## Human HEK293 control cells: 5 mM N-methyl-arginine versus vehicle

HEK293 cells carrying a control CRISPR guide (sgTomato) were treated for 20-24 hours with 5 mM N-methyl-arginine or with PBS vehicle, in medium with dialyzed serum. N-methyl-arginine is an arginine analogue that competes with lysine and arginine for cationic amino acid transporters and so limits their uptake. Polar metabolites were measured by HILIC LC-MS.

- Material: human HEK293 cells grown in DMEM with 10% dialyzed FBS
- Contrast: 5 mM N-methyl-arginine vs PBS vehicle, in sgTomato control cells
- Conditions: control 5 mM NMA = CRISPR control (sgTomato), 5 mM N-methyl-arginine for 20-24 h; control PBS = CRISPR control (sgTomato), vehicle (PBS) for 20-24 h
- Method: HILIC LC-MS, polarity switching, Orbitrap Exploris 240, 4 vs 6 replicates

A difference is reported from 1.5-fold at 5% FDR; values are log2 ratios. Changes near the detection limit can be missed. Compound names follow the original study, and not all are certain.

Of 177 compounds tested, none was higher and 5 lower in “control 5 mM NMA” than in “control PBS”.

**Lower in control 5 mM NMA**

| metabolite | log2 ratio | replicates agreeing | q |
| --- | --- | --- | --- |
| 2-Aminoadipic acid | -2.1 | 4/4 | 2e-05 |
| Lysine | -1.6 | 4/4 | 3e-06 |
| Saccharopine | -1.3 | 4/4 | 0.003 |
| Guanidinoacetic acid | -1.2 | 4/4 | 0.001 |
| Arginine | -1.0 | 4/4 | 0.001 |

Lysine falls 3-fold, and its breakdown products saccharopine and 2-aminoadipate fall with it. Arginine and guanidinoacetate, which is made from arginine, are halved. Trimethyllysine and acetyllysine rise.